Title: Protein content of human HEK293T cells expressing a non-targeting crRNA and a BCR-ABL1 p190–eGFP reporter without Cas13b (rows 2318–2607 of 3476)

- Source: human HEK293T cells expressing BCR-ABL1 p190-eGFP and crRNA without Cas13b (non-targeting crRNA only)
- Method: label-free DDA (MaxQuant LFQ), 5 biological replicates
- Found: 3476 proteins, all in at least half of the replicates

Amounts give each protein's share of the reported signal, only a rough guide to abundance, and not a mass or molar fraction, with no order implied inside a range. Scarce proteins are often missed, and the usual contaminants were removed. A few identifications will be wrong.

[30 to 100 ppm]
Symbol	Name
AARS2	Alanine--tRNA ligase, mitochondrial
AARSD1	Alanyl-tRNA editing protein Aarsd1
AASS	Alpha-aminoadipic semialdehyde synthase, mitochondrial
AATF	Protein AATF
ABHD11	sn-1-specific diacylglycerol lipase ABHD11
ACAA1	3-ketoacyl-CoA thiolase, peroxisomal
ADD3	Gamma-adducin
ADPGK	ADP-dependent glucokinase
AFDN	Afadin
AHNAK	Neuroblast differentiation-associated protein AHNAK
ALCAM	CD166 antigen
ALDH16A1	Aldehyde dehydrogenase family 16 member A1
ALDH1L2	Mitochondrial 10-formyltetrahydrofolate dehydrogenase
ALG5	Dolichyl-phosphate beta-glucosyltransferase
ANXA4	Annexin A4
ARFGAP2	ADP-ribosylation factor GTPase-activating protein 2
ARFGEF1	Brefeldin A-inhibited guanine nucleotide-exchange protein 1
ARFIP1	Arfaptin-1
ARG2	Arginase-2, mitochondrial
ARHGAP1	Rho GTPase-activating protein 1
ARHGAP17	Rho GTPase-activating protein 17
ARMC6	Armadillo repeat-containing protein 6
AS3MT	Arsenite methyltransferase
ASCC3	Activating signal cointegrator 1 complex subunit 3
ASF1A	Histone chaperone ASF1A
ASH2L	Set1/Ash2 histone methyltransferase complex subunit ASH2
ATAD1	Outer mitochondrial transmembrane helix translocase
ATG4B	Cysteine protease ATG4B
ATP6AP1	V-type proton ATPase subunit S1
ATP6V1H	V-type proton ATPase subunit H
ATPAF1	ATP synthase mitochondrial F1 complex assembly factor 1
ATXN2	Ataxin-2
BACC1	BPTF-associated chromatin complex component 1
BAZ1A	Bromodomain adjacent to zinc finger domain protein 1A
BCKDHB	2-oxoisovalerate dehydrogenase subunit beta, mitochondrial
BCKDK	Branched-chain alpha-ketoacid dehydrogenase kinase
BPNT2	Golgi-resident adenosine 3',5'-bisphosphate 3'-phosphatase
C9orf78	Splicing factor C9orf78
CCDC134	Coiled-coil domain-containing protein 134
CCNB2	G2/mitotic-specific cyclin-B2
CCNK	Cyclin-K
CD276	CD276 antigen
CD2AP	CD2-associated protein
CD59	CD59 glycoprotein
CDK11B/CDK11A	Cyclin-dependent kinase 11B
CDK6	Cyclin-dependent kinase 6
CDK9	Cyclin-dependent kinase 9
CETN2	Centrin-2
CHAC2	Glutathione-specific gamma-glutamylcyclotransferase 2
CHAMP1	Chromosome alignment-maintaining phosphoprotein 1
CHD1	Chromodomain-helicase-DNA-binding protein 1
CHID1	Chitinase domain-containing protein 1
CIAO1	Probable cytosolic iron-sulfur protein assembly protein CIAO1
CIP2A	Protein CIP2A
CLTA	Clathrin light chain A
CNOT9	CCR4-NOT transcription complex subunit 9
CRK	Adapter molecule crk
CRNKL1	Crooked neck-like protein 1
CTSA	Lysosomal protective protein
CUL2	Cullin-2
CWC22	Pre-mRNA-splicing factor CWC22 homolog
CWF19L2	CWF19-like protein 2
DBT	Lipoamide acyltransferase component of branched-chain alpha-keto acid dehydrogenase complex, mitochondrial
DCTN4	Dynactin subunit 4
DCTN6	Dynactin subunit 6
DDX24	ATP-dependent RNA helicase DDX24
DDX49	Probable ATP-dependent RNA helicase DDX49
DHX29	ATP-dependent RNA helicase DHX29
DHX37	Probable ATP-dependent RNA helicase DHX37
DHX38	Pre-mRNA-splicing factor ATP-dependent RNA helicase PRP16
DHX40	Probable ATP-dependent RNA helicase DHX40
DNAJC11	DnaJ homolog subfamily C member 11
DOLPP1	Dolichyldiphosphatase 1
DPF2	Zinc finger protein ubi-d4
ECT2	Protein ECT2
EHD4	EH domain-containing protein 4
EIF2B2	Translation initiation factor eIF2B subunit beta
EIF4G3	Eukaryotic translation initiation factor 4 gamma 3
ELP3	Elongator complex protein 3
EMC3	ER membrane protein complex subunit 3
ERGIC1	Endoplasmic reticulum-Golgi intermediate compartment protein 1
ERI3	ERI1 exoribonuclease 3
ERMP1	Endoplasmic reticulum metallopeptidase 1
ESF1	ESF1 homolog
ESYT2	Extended synaptotagmin-2
FAHD1	Oxaloacetate tautomerase FAHD1, mitochondrial
FAIM	Fas apoptotic inhibitory molecule 1
FAM120A	Constitutive coactivator of PPAR-gamma-like protein 1
FASTKD2	FAST kinase domain-containing protein 2, mitochondrial
FBXW11	F-box/WD repeat-containing protein 11
FDFT1	Squalene synthase
FECH	Ferrochelatase, mitochondrial
FLAD1	FAD synthase
FTH1	Ferritin heavy chain
GAK	Cyclin-G-associated kinase
GAN	Gigaxonin
GCFC2	Intron Large complex component GCFC2
GINS3	DNA replication complex GINS protein PSF3
GINS4	DNA replication complex GINS protein SLD5
GLDC	Glycine dehydrogenase (decarboxylating), mitochondrial
GLMN	Glomulin
GLYR1	Cytokine-like nuclear factor N-PAC
GMPPA	Mannose-1-phosphate guanylyltransferase regulatory subunit alpha
GMPPB	Mannose-1-phosphate guanylyltransferase catalytic subunit beta
GNL3L	Guanine nucleotide-binding protein-like 3-like protein
GNPAT	Dihydroxyacetone phosphate acyltransferase
GNS	N-acetylglucosamine-6-sulfatase
GPD1L	Glycerol-3-phosphate dehydrogenase 1-like protein
GPHN	Gephyrin
GSK3A	Glycogen synthase kinase-3 alpha
GSK3B	Glycogen synthase kinase-3 beta
GTF2B	Transcription initiation factor IIB
GTF3C2	General transcription factor 3C polypeptide 2
HAGH	Hydroxyacylglutathione hydrolase, mitochondrial
HDHD2	Haloacid dehalogenase-like hydrolase domain-containing protein 2
HGS	Hepatocyte growth factor-regulated tyrosine kinase substrate
HIRIP3	HIRA-interacting protein 3
HLA-C	HLA class I histocompatibility antigen, C alpha chain
HOOK1	Protein Hook homolog 1
HPF1	Histone PARylation factor 1
HSDL1	Inactive hydroxysteroid dehydrogenase-like protein 1
IGF2R	Cation-independent mannose-6-phosphate receptor
IMP4	U3 small nucleolar ribonucleoprotein protein IMP4
INTS13	Integrator complex subunit 13
IRF2BP2	Interferon regulatory factor 2-binding protein 2
JPT1	Jupiter microtubule associated homolog 1
KAT7	Histone acetyltransferase KAT7
KCTD15	BTB/POZ domain-containing protein KCTD15
KGD4	Alpha-ketoglutarate dehydrogenase component 4
KRI1	Protein KRI1 homolog
KRT18	Keratin, type I cytoskeletal 18
LARP4	La-related protein 4
LARP4B	La-related protein 4B
LARP7	La-related protein 7
LEO1	RNA polymerase-associated protein LEO1
LIMA1	LIM domain and actin-binding protein 1
LPCAT1	Lysophosphatidylcholine acyltransferase 1
LRRFIP1	Leucine-rich repeat flightless-interacting protein 1
LRWD1	Leucine-rich repeat and WD repeat-containing protein 1
LSM1	U6 snRNA-associated Sm-like protein LSm1
LYPLA2	Acyl-protein thioesterase 2
LYRM7	Complex III assembly factor LYRM7
LZTFL1	Leucine zipper transcription factor-like protein 1
MAGED1	Melanoma-associated antigen D1
MAK16	Protein MAK16 homolog
MAP1S	Microtubule-associated protein 1S
MAP2K4	Dual specificity mitogen-activated protein kinase kinase 4
MBOAT7	Membrane-bound acylglycerophosphatidylinositol O-acyltransferase MBOAT7
MED23	Mediator of RNA polymerase II transcription subunit 23
MORF4L2	Mortality factor 4-like protein 2
MPDU1	Mannose-P-dolichol utilization defect 1 protein
MRPL13	Large ribosomal subunit protein uL13m
MRPL23	Large ribosomal subunit protein uL23m
MRPL24	Large ribosomal subunit protein uL24m
MRPL43	Large ribosomal subunit protein mL43
MRPL45	Large ribosomal subunit protein mL45
MRPL48	Large ribosomal subunit protein mL48
MRPL9	Large ribosomal subunit protein bL9m
MRPS18B	Small ribosomal subunit protein mS40
MTMR1	Phosphatidylinositol-3-phosphate phosphatase MTMR1
MVD	Diphosphomevalonate decarboxylase
NDUFA12	NADH dehydrogenase [ubiquinone] 1 alpha subcomplex subunit 12
NDUFA2	NADH dehydrogenase [ubiquinone] 1 alpha subcomplex subunit 2
NFS1	Cysteine desulfurase
NHLRC2	NHL repeat-containing protein 2
NIBAN2	Protein Niban 2
NOP10	H/ACA ribonucleoprotein complex subunit 3
NRBP1	Nuclear receptor-binding protein
NTHL1	Endonuclease III-like protein 1
NUBP2	Cytosolic Fe-S cluster assembly factor NUBP2
NUDCD1	NudC domain-containing protein 1
NUDT16	U8 snoRNA-decapping enzyme
NUP188	Nucleoporin NUP188
NVL	Nuclear valosin-containing protein-like
OBSL1	Obscurin-like protein 1
OGA	Protein O-GlcNAcase
OGDH	2-oxoglutarate dehydrogenase complex component E1
OTUD6B	Deubiquitinase OTUD6B
PAF1	RNA polymerase II-associated factor 1 homolog
PAWR	PRKC apoptosis WT1 regulator protein
PAXBP1	PAX3- and PAX7-binding protein 1
PCM1	Pericentriolar material 1 protein
PDCD2L	Programmed cell death protein 2-like
PDCL3	Phosducin-like protein 3
PDXP	Chronophin
PIGS	GPI-anchor transamidase component PIGS
PIH1D1	PIH1 domain-containing protein 1
PIP4K2C	Phosphatidylinositol 5-phosphate 4-kinase type-2 gamma
PLOD3	Multifunctional procollagen lysine hydroxylase and glycosyltransferase LH3
PLPBP	Pyridoxal phosphate homeostasis protein
POGLUT3	Protein O-glucosyltransferase 3
POLA1	DNA polymerase alpha catalytic subunit
POLR3E	DNA-directed RNA polymerase III subunit RPC5
POP1	Ribonucleases P/MRP protein subunit POP1
PPP1R12A	Protein phosphatase 1 regulatory subunit 12A
PPP4R2	Serine/threonine-protein phosphatase 4 regulatory subunit 2
PPP6R3	Serine/threonine-protein phosphatase 6 regulatory subunit 3
PPT1	Palmitoyl-protein thioesterase 1
PRC1	Protein regulator of cytokinesis 1
PREB	Guanine nucleotide-exchange factor SEC12
PRKAA2	5'-AMP-activated protein kinase catalytic subunit alpha-2
PRKAG1	5'-AMP-activated protein kinase subunit gamma-1
PRKCI	Protein kinase C iota type
PRPSAP1	Phosphoribosyl pyrophosphate synthase-associated protein 1
PTBP3	Polypyrimidine tract-binding protein 3
PTPMT1	Phosphatidylglycerophosphatase and protein-tyrosine phosphatase 1
PTPN23	Tyrosine-protein phosphatase non-receptor type 23
PURA	Transcriptional activator protein Pur-alpha
PYM1	Partner of Y14 and mago
QPRT	Nicotinate-nucleotide pyrophosphorylase [carboxylating]
QRICH1	Transcriptional regulator QRICH1
QTRT1	Queuine tRNA-ribosyltransferase catalytic subunit 1
RAB35	Ras-related protein Rab-35
RAB3GAP2	Rab3 GTPase-activating protein non-catalytic subunit
RABGGTA	Geranylgeranyl transferase type-2 subunit alpha
RAD21	Double-strand-break repair protein rad21 homolog
RANBP9	Ran-binding protein 9
RBFOX2	RNA binding protein fox-1 homolog 2
RCC1L	RCC1-like G exchanging factor-like protein
RDH14	Retinol dehydrogenase 14
RIMOC1	RAB7A-interacting MON1-CCZ1 complex subunit 1
RNF114	E3 ubiquitin-protein ligase RNF114
RRAS2	Ras-related protein R-Ras2
RRP7A	Ribosomal RNA-processing protein 7 homolog A
RRP8	Ribosomal RNA-processing protein 8
SCARB2	Lysosome membrane protein 2
SCCPDH	Saccharopine dehydrogenase-like oxidoreductase
SDAD1	Protein SDA1 homolog
SEC23B	Protein transport protein Sec23B
SEC24C	Protein transport protein Sec24C
SEC61G	Protein transport protein Sec61 subunit gamma
SETD7	Histone-lysine N-methyltransferase SETD7
SGPL1	Sphingosine-1-phosphate lyase 1
SLC25A10	Mitochondrial dicarboxylate carrier
SLC25A32	Solute carrier family 25 member 32
SMN1	Survival motor neuron protein
SNAP23	Synaptosomal-associated protein 23
SNCA	Alpha-synuclein
SNX27	Sorting nexin-27
SPOUT1	28S rRNA (uridine-N(3))-methyltransferase
SRC	Proto-oncogene tyrosine-protein kinase Src
SRP19	Signal recognition particle 19 kDa protein
SRSF4	Serine/arginine-rich splicing factor 4
STAM	Signal transducing adapter molecule 1
STRN	Striatin
STRN3	Striatin-3
STX4	Syntaxin-4
STXBP1	Syntaxin-binding protein 1
STXBP2	Syntaxin-binding protein 2
STXBP3	Syntaxin-binding protein 3
SUGP2	SURP and G-patch domain-containing protein 2
SUN2	SUN domain-containing protein 2
SYNE2	Nesprin-2
TAB1	TGF-beta-activated kinase 1 and MAP3K7-binding protein 1
TBCD	Tubulin-specific chaperone D
TELO2	Telomere length regulation protein TEL2 homolog
TERF2	Telomeric repeat-binding factor 2
THEM6	Protein THEM6
THOC5	THO complex subunit 5
THOC6	THO complex subunit 6
TIA1	TIA1 cytotoxic granule associated RNA binding protein
TM9SF4	Transmembrane 9 superfamily member 4
TMEM214	Transmembrane protein 214
TNKS1BP1	182 kDa tankyrase-1-binding protein
TPX2	Targeting protein for Xklp2
TRMT11	tRNA (guanine(10)-N(2))-methyltransferase TRMT11
TTI1	TELO2-interacting protein 1 homolog
UBE4B	Ubiquitin conjugation factor E4 B
UFL1	E3 UFM1-protein ligase 1
URB2	Unhealthy ribosome biogenesis protein 2 homolog
USP15	Ubiquitin carboxyl-terminal hydrolase 15
USP22	Ubiquitin carboxyl-terminal hydrolase 22
VKORC1L1	Vitamin K epoxide reductase complex subunit 1-like protein 1
VPS45	Vacuolar protein sorting-associated protein 45
VPS4B	Vacuolar protein sorting-associated protein 4B
WBP2	WW domain-binding protein 2
WDFY1	WD repeat and FYVE domain-containing protein 1
WDR33	pre-mRNA 3' end processing protein WDR33
WDR48	WD repeat-containing protein 48
XPNPEP3	Xaa-Pro aminopeptidase 3
XPO6	Exportin-6
YLPM1	YLP motif-containing protein 1
YOD1	Ubiquitin thioesterase OTU1
YTHDC1	YTH domain-containing protein 1
ZC3HC1	Zinc finger C3HC-type protein 1
ZMAT2	Zinc finger matrin-type protein 2
ZNF768	Zinc finger protein 768
ZNF91	Zinc finger protein 91
ZPR1	Zinc finger protein ZPR1
ZW10	Centromere/kinetochore protein zw10 homolog